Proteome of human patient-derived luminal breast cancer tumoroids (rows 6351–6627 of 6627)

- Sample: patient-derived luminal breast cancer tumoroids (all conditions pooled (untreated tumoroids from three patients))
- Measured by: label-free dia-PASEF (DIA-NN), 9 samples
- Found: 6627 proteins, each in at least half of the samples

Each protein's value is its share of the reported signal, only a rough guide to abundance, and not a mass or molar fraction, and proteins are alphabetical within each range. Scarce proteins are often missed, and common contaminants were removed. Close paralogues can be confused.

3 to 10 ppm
- ABHD2 – Monoacylglycerol lipase ABHD2
- ABL1 – Tyrosine-protein kinase ABL1
- ACVR2A – Activin receptor type-2A
- AMMECR1L – AMMECR1-like protein
- ARAP2 – Arf-GAP with Rho-GAP domain, ANK repeat and PH domain-containing protein 2
- ARNT – Aryl hydrocarbon receptor nuclear translocator
- ASXL2 – Putative Polycomb group protein ASXL2
- ATG12 – Ubiquitin-like protein ATG12
- ATP1A3 – Sodium/potassium-transporting ATPase subunit alpha-3
- BCL2L11 – Bcl-2-like protein 11
- BLOC1S2 – Biogenesis of lysosome-related organelles complex 1 subunit 2
- BMP4 – Bone morphogenetic protein 4
- C2orf49 – Ashwin
- C4orf33 – UPF0462 protein C4orf33
- C9orf72 – Guanine nucleotide exchange factor C9orf72
- CAPN8 – Calpain-8
- CCDC12 – Coiled-coil domain-containing protein 12
- CCPG1 – Cell cycle progression protein 1
- CDK16 – Cyclin-dependent kinase 16
- CENPVL3/CENPVL1/CENPVL2 – Centromere protein V-like protein 3
- CFAP36 – Cilia- and flagella-associated protein 36
- CHCHD5 – Coiled-coil-helix-coiled-coil-helix domain-containing protein 5
- CIP2A – Protein CIP2A
- CIT – Citron Rho-interacting kinase
- CIZ1 – Cip1-interacting zinc finger protein
- CNNM2 – Metal transporter CNNM2
- COBL – Protein cordon-bleu
- CTDSPL – CTD small phosphatase-like protein
- DGKH – Diacylglycerol kinase eta
- DSG3 – Desmoglein-3
- DSN1 – Kinetochore-associated protein DSN1 homolog
- DTD2 – D-aminoacyl-tRNA deacylase 2
- DVL1 – Segment polarity protein dishevelled homolog DVL-1
- DVL3 – Segment polarity protein dishevelled homolog DVL-3
- EBAG9 – Receptor-binding cancer antigen expressed on SiSo cells
- ECD – Protein ecdysoneless homolog
- ECT2 – Protein ECT2
- EDEM1 – ER degradation-enhancing alpha-mannosidase-like protein 1
- EEF2K – Eukaryotic elongation factor 2 kinase
- EIF4ENIF1 – Eukaryotic translation initiation factor 4E transporter
- ENC1 – Ectoderm-neural cortex protein 1
- ERCC6L – DNA excision repair protein ERCC-6-like
- EZH2 – Histone-lysine N-methyltransferase EZH2
- FA2H – Fatty acid 2-hydroxylase
- FAM210B – Protein FAM210B, mitochondrial
- FANCD2 – Fanconi anemia group D2 protein
- FBH1 – F-box DNA helicase 1
- FBXO11 – F-box only protein 11
- FBXO28 – F-box only protein 28
- FHIP1A – FHF complex subunit HOOK-interacting protein 1A
- FMN1 – Formin-1
- FRA10AC1 – Protein FRA10AC1
- GNPTAB – N-acetylglucosamine-1-phosphotransferase subunits alpha/beta
- GON4L – GON-4-like protein
- HMGXB4 – HMG domain-containing protein 4
- HSPA12B – Heat shock 70 kDa protein 12B
- IFT20 – Intraflagellar transport protein 20 homolog
- IFT70B – Intraflagellar transport protein 70B
- IFT81 – Intraflagellar transport protein 81 homolog
- IL1RAP – Interleukin-1 receptor accessory protein
- IQCB1 – IQ calmodulin-binding motif-containing protein 1
- JPT1 – Jupiter microtubule associated homolog 1
- KANK1 – KN motif and ankyrin repeat domain-containing protein 1
- KBTBD2 – Kelch repeat and BTB domain-containing protein 2
- KHDRBS3 – KH domain-containing, RNA-binding, signal transduction-associated protein 3
- KLHDC10 – Kelch domain-containing protein 10
- KLHL9 – Kelch-like protein 9
- KSR1 – Kinase suppressor of Ras 1
- LNX1 – E3 ubiquitin-protein ligase LNX
- LRIF1 – Ligand-dependent nuclear receptor-interacting factor 1
- LRP6 – Low-density lipoprotein receptor-related protein 6
- MARVELD2 – MARVEL domain-containing protein 2
- MED13L – Mediator of RNA polymerase II transcription subunit 13-like
- MIER3 – Mesoderm induction early response protein 3
- NAT14 – Probable N-acetyltransferase 14
- NCOA6 – Nuclear receptor coactivator 6
- NCR3LG1 – Natural cytotoxicity triggering receptor 3 ligand 1
- NDST1 – Bifunctional heparan sulfate N-deacetylase/N-sulfotransferase 1
- NEIL2 – Endonuclease 8-like 2
- NFATC2IP – NFATC2-interacting protein
- NINJ1 – Ninjurin-1
- NPL – N-acetylneuraminate lyase
- NRDE2 – Nuclear exosome regulator NRDE2
- NRP1 – Neuropilin-1
- NSMCE3 – Non-structural maintenance of chromosomes element 3 homolog
- NUSAP1 – Nucleolar and spindle-associated protein 1
- OGFOD2 – 2-oxoglutarate and iron-dependent oxygenase domain-containing protein 2
- PCGF5 – Polycomb group RING finger protein 5
- PCMTD1 – Protein-L-isoaspartate O-methyltransferase domain-containing protein 1
- PIGA – Phosphatidylinositol N-acetylglucosaminyltransferase subunit A
- PITPNM3 – Membrane-associated phosphatidylinositol transfer protein 3
- POLH – DNA polymerase eta
- POLR3H – DNA-directed RNA polymerase III subunit RPC8
- PRKAB2 – 5'-AMP-activated protein kinase subunit beta-2
- PRKCE – Protein kinase C epsilon type
- PTPRG – Receptor-type tyrosine-protein phosphatase gamma
- PUS10 – tRNA pseudouridine synthase Pus10
- RAB3IL1 – Guanine nucleotide exchange factor for Rab-3A
- RAC2 – Ras-related C3 botulinum toxin substrate 2
- RAD18 – E3 ubiquitin-protein ligase RAD18
- RAD51C – DNA repair protein RAD51 homolog 3
- RAP1GAP2 – Rap1 GTPase-activating protein 2
- RECQL5 – ATP-dependent DNA helicase Q5
- REG4 – Regenerating islet-derived protein 4
- RFXAP – Regulatory factor X-associated protein
- RGPD5 – RANBP2-like and GRIP domain-containing protein 5/6
- RHOBTB3 – Rho-related BTB domain-containing protein 3
- RIN3 – Ras and Rab interactor 3
- RNF135 – E3 ubiquitin-protein ligase RNF135
- RPP14 – Ribonuclease P protein subunit p14
- S100A8 – Protein S100-A8
- SEC61A2 – Protein transport protein Sec61 subunit alpha isoform 2
- SERPINE2 – Glia-derived nexin
- SETD6 – N-lysine methyltransferase SETD6
- SETDB1 – Histone-lysine N-methyltransferase SETDB1
- SIN3B – Paired amphipathic helix protein Sin3b
- SINHCAF – SIN3-HDAC complex-associated factor
- SIRT1 – NAD-dependent protein deacetylase sirtuin-1
- SKI – Ski oncogene
- SKP2 – S-phase kinase-associated protein 2
- SLU7 – Pre-mRNA-splicing factor SLU7
- SMAD5 – Mothers against decapentaplegic homolog 5
- SMUG1 – Single-strand selective monofunctional uracil DNA glycosylase
- SPATA13 – Spermatogenesis-associated protein 13
- SPNS2 – Sphingosine-1-phosphate transporter SPNS2
- SPRY4 – Protein sprouty homolog 4
- SRSF8 – Serine/arginine-rich splicing factor 8
- STK17B – Serine/threonine-protein kinase 17B
- SUPT3H – Transcription initiation protein SPT3 homolog
- TADA2B – Transcriptional adapter 2-beta
- TDRD7 – Tudor domain-containing protein 7
- TENT2 – Poly(A) RNA polymerase GLD2
- THUMPD2 – U6 snRNA (guanine-N(2))-methyltransferase THUMPD2
- TLE5 – TLE family member 5
- TMC7 – Transmembrane channel-like protein 7
- TMEM134 – Transmembrane protein 134
- TPPP – Tubulin polymerization-promoting protein
- TRAPPC2L – Trafficking protein particle complex subunit 2-like protein
- TRERF1 – Transcriptional-regulating factor 1
- TSEN54 – tRNA-splicing endonuclease subunit Sen54
- TSR3 – 18S rRNA aminocarboxypropyltransferase
- TTK – Dual specificity protein kinase TTK
- UBAP1 – Ubiquitin-associated protein 1
- UBL7 – Ubiquitin-like protein 7
- ULK1 – Serine/threonine-protein kinase ULK1
- UPB1 – Beta-ureidopropionase
- VAMP4 – Vesicle-associated membrane protein 4
- WDTC1 – WD and tetratricopeptide repeats protein 1
- WHR1 – Winged helix repair factor 1
- XYLT1 – Xylosyltransferase 1
- YEATS2 – YEATS domain-containing protein 2
- ZFP62 – Zinc finger protein 62 homolog
- ZFX/ZFY – Zinc finger X-chromosomal protein
- ZNF217 – Zinc finger protein 217

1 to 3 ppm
- ADCY3 – Adenylate cyclase type 3
- ALKBH7 – Alpha-ketoglutarate-dependent dioxygenase alkB homolog 7, mitochondrial
- ANGEL1 – Protein angel homolog 1
- ANKRD16 – Ankyrin repeat domain-containing protein 16
- ARID3B – AT-rich interactive domain-containing protein 3B
- ARL15 – ADP-ribosylation factor-like protein 15
- ATG13 – Autophagy-related protein 13
- ATG2A – Autophagy-related protein 2 homolog A
- B3GALNT2 – UDP-GalNAc:beta-1,3-N-acetylgalactosaminyltransferase 2
- BACH1 – Transcription regulator protein BACH1
- BBS2 – BBSome complex member BBS2
- BMPER – BMP-binding endothelial regulator protein
- BRD9 – Bromodomain-containing protein 9
- BRF2 – Transcription factor IIIB 50 kDa subunit
- BTBD1 – BTB/POZ domain-containing protein 1
- CARD10 – Caspase recruitment domain-containing protein 10
- CASTOR2 – Cytosolic arginine sensor for mTORC1 subunit 2
- CCDC28A – Coiled-coil domain-containing protein 28A
- CCNB2 – G2/mitotic-specific cyclin-B2
- CDCA8 – Borealin
- CEP78 – Centrosomal protein of 78 kDa
- CFLAR – CASP8 and FADD-like apoptosis regulator
- CHSY1 – Chondroitin sulfate synthase 1
- CRACR2B – EF-hand calcium-binding domain-containing protein 4A
- CREBBP – CREB-binding protein
- CYP3A5 – Cytochrome P450 3A5
- DAPK3 – Death-associated protein kinase 3
- DDX11 – ATP-dependent DNA helicase DDX11
- DENND1C – DENN domain-containing protein 1C
- DGKZ – Diacylglycerol kinase zeta
- DOP1A – Protein DOP1A
- EDRF1 – Erythroid differentiation-related factor 1
- EIF2AK3 – Eukaryotic translation initiation factor 2-alpha kinase 3
- FUOM – Fucose mutarotase
- GSE1 – Genetic suppressor element 1
- GTF2IRD1 – General transcription factor II-I repeat domain-containing protein 1
- HSPBAP1 – HSPB1-associated protein 1
- INPP5A – Inositol polyphosphate-5-phosphatase A
- IRF5 – Interferon regulatory factor 5
- ITFG2 – KICSTOR complex protein ITFG2
- ITPKB – Inositol-trisphosphate 3-kinase B
- JAG2 – Protein jagged-2
- KCTD21 – BTB/POZ domain-containing protein KCTD21
- KDM8 – Bifunctional peptidase and arginyl-hydroxylase JMJD5
- KHDC4 – KH homology domain-containing protein 4
- KIF15 – Kinesin-like protein KIF15
- KMT2B – Histone-lysine N-methyltransferase 2B
- KXD1 – KxDL motif-containing protein 1
- LARP1B – La-related protein 1B
- LGR5 – Leucine-rich repeat-containing G-protein coupled receptor 5
- LRP11 – Low-density lipoprotein receptor-related protein 11
- LTBP4 – Latent-transforming growth factor beta-binding protein 4
- MEAF6 – Chromatin modification-related protein MEAF6
- MED7 – Mediator of RNA polymerase II transcription subunit 7
- MIGA1 – Mitoguardin 1
- MLXIP – MLX-interacting protein
- MSX2 – Homeobox protein MSX-2
- MYRF – Myelin regulatory factor
- MYZAP – Myocardial zonula adherens protein
- NUAK2 – NUAK family SNF1-like kinase 2
- PASK – PAS domain-containing serine/threonine-protein kinase
- PDE3B – cGMP-inhibited 3',5'-cyclic phosphodiesterase 3B
- PDE8A – High affinity cAMP-specific and IBMX-insensitive 3',5'-cyclic phosphodiesterase 8A
- PHF1 – PHD finger protein 1
- PIK3CD – Phosphatidylinositol 4,5-bisphosphate 3-kinase catalytic subunit delta isoform
- PJA2 – E3 ubiquitin-protein ligase Praja-2
- PLCL2 – Inactive phospholipase C-like protein 2
- PLEKHM1 – Pleckstrin homology domain-containing family M member 1
- POLE3 – DNA polymerase epsilon subunit 3
- PPFIA3 – Liprin-alpha-3
- PSTPIP2 – Proline-serine-threonine phosphatase-interacting protein 2
- PTAR1 – Protein prenyltransferase alpha subunit repeat-containing protein 1
- PWWP2A – PWWP domain-containing protein 2A
- RBM41 – RNA-binding protein 41
- RBM7 – RNA-binding protein 7
- RERE – Arginine-glutamic acid dipeptide repeats protein
- RILP – Rab-interacting lysosomal protein
- RPUSD4 – Pseudouridylate synthase RPUSD4, mitochondrial
- RWDD2B – RWD domain-containing protein 2B
- SENP7 – Sentrin-specific protease 7
- SFMBT1 – Scm-like with four MBT domains protein 1
- SH3RF2 – E3 ubiquitin-protein ligase SH3RF2
- SIDT1 – SID1 transmembrane family member 1
- SIMC1 – SUMO-interacting motif-containing protein 1
- SP2 – Transcription factor Sp2
- SPC24 – Kinetochore protein Spc24
- SPRYD3 – SPRY domain-containing protein 3
- STX2 – Syntaxin-2
- TASOR2 – Protein TASOR 2
- TATDN3 – Deoxyribonuclease TATDN3
- TBC1D25 – TBC1 domain family member 25
- TMCO6 – Transmembrane and coiled-coil domain-containing protein 6
- TNRC18 – Trinucleotide repeat-containing gene 18 protein
- TXNRD3 – Thioredoxin reductase 3
- TYRO3 – Tyrosine-protein kinase receptor TYRO3
- TYW3 – tRNA wybutosine-synthesizing protein 3 homolog
- UBE2G2 – Ubiquitin-conjugating enzyme E2 G2
- UBE2J2 – Ubiquitin-conjugating enzyme E2 J2
- UNK – RING finger protein unkempt homolog
- USP27X – Ubiquitin carboxyl-terminal hydrolase 27
- USP30 – Ubiquitin carboxyl-terminal hydrolase 30
- USP35 – Ubiquitin carboxyl-terminal hydrolase 35
- USP38 – Ubiquitin carboxyl-terminal hydrolase 38
- USP43 – Ubiquitin carboxyl-terminal hydrolase 43
- USP6NL – USP6 N-terminal-like protein
- VNN1 – Pantetheinase
- WAC – WW domain-containing adapter protein with coiled-coil
- WDR19 – WD repeat-containing protein 19
- WDR47 – WD repeat-containing protein 47
- WDR89 – WD repeat-containing protein 89
- WIPI2 – WD repeat domain phosphoinositide-interacting protein 2
- WRAP73 – WD repeat-containing protein WRAP73
- WWC3 – Protein WWC3
- ZBED1 – E3 SUMO-protein ligase ZBED1
- ZFYVE27 – Protrudin
- ZNF654 – Zinc finger protein 654

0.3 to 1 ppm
- AKAP11 – A-kinase anchor protein 11
- ALPK1 – Alpha-protein kinase 1
- DEPDC7 – DEP domain-containing protein 7
- MROH6 – Maestro heat-like repeat-containing protein family member 6
- PCSK9 – Proprotein convertase subtilisin/kexin type 9
- TNRC6B – Trinucleotide repeat-containing gene 6B protein
- ZDHHC18 – Palmitoyltransferase ZDHHC18